Drosophila melanogaster alpha-Est8 (Carboxylic ester hydrolase) [Q9VIB3]

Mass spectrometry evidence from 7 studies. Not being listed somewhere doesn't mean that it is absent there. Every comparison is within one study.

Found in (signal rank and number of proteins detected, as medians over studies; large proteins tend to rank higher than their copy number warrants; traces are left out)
- head	no. 2400 of 5300 (3 studies, 1700 to 2700)

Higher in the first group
- POLγ exonuclease-deficient mtDNA mutator vs tamas wild-type control — fat body of third instar Drosophila melanogaster larvae — 15-fold (n=4)
- Lsp2 knockdown vs control — Drosophila melanogaster prepupae — 2.8-fold (n=6)

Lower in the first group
- P. entomophila infection (16 h) vs uninfected — dissected guts of adult female Drosophila melanogaster — quantified only in female uninfected (n=5)

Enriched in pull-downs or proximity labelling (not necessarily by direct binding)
- UV crosslinked vs non-crosslinked — oligo-dT polyA+ RNA pull-downs from Drosophila S2 cells — 3.5-fold (n=3)
- formaldehyde crosslinked vs non-crosslinked — oligo-dT polyA+ RNA pull-downs from Drosophila S2 cells — 7-fold (n=3)